Title: rbsB, Ribose import binding protein RbsB in Bacillus subtilis [P36949]

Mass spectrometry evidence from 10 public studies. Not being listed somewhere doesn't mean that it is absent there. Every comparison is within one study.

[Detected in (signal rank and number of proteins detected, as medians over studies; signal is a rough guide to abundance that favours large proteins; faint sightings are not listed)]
- spores and germinating cells [rank 190 of 1500 (1 study)]
- cultured cells [rank 230 of 1700 (6 studies, 96 to 580)]
- spores [rank 830 of 1300 (1 study)]

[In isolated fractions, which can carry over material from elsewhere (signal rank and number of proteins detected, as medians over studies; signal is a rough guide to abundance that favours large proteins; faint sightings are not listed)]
- cultured cells, cytosol [rank 160 of 800 (1 study)]
- cultured cells, soluble fraction [rank 260 of 1700 (1 study)]

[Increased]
- rsbRA and rsbS stop codons with other stressosome component deletions vs wild type, untreated — Bacillus subtilis PY79 cells with stop codons in rsbRA and rsbS and deletion of other stressosome components vs Bacillus subtilis PY79 wild-type cells — 2x (n=3)
- 60 min at 54 °C vs before heat shock, wild type — Bacillus subtilis cultures grown in LB medium at 37 °C — 3x (n=3)
- 15 min at 54 °C vs before heat shock, ymcA deletion — Bacillus subtilis cultures grown in LB medium at 37 °C — 2.5x (n=3)
- 30 min at 54 °C vs before heat shock, ymcA deletion — Bacillus subtilis cultures grown in LB medium at 37 °C — 2x (n=3)
- 60 min at 54 °C vs before heat shock, ymcA deletion — Bacillus subtilis cultures grown in LB medium at 37 °C — 2.5x (n=3)
- transition phase vs late exponential phase, wild type — Bacillus subtilis 168 cells grown in LB — 3.1x (n=4)
- transition phase vs late exponential phase, ymcA deletion — Bacillus subtilis 168 cells grown in LB — 3.6x (n=4)
- transition phase vs late exponential phase, (p)ppGpp0 mutant — Bacillus subtilis 168 cells grown in LB — 2.1x (n=4)
- transition phase vs late exponential phase, (p)ppGpp0 ymcA double mutant — Bacillus subtilis 168 cells grown in LB — 2.9x (n=4)

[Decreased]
- 3% ethanol (60 min) vs untreated, in rsbRA/rsbS stop-codon strain — Bacillus subtilis PY79 cells with stop codons in rsbRA and rsbS and deletion of other stressosome components — 1.9x (n=3)
- stressosome component deletion vs wild type, untreated — Bacillus subtilis PY79 cells with clean deletion of rsbRA-rsbS and all other stressosome components vs Bacillus subtilis PY79 wild-type cells — 1.7x (n=3)
- ymcA deletion vs (p)ppGpp0 parent, late exponential phase — Bacillus subtilis 168 cells grown in LB — 1.7x (n=4)
- 20 h vs 8 h of biofilm growth — pellicle biofilm of Bacillus subtilis NCIB 3610 — 1.6x (n=3)